**Bos taurus TTC37, Superkiller complex protein 3 [E1B885]**

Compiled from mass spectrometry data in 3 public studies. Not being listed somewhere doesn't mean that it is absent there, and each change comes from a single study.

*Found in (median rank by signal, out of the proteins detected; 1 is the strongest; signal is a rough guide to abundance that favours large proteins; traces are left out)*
- anterior pituitary [rank 1100 of 3800 (1 study)]
- submandibular gland [rank 1900 of 3100 (1 study)]
- testis [rank 2800 of 4400 (1 study)]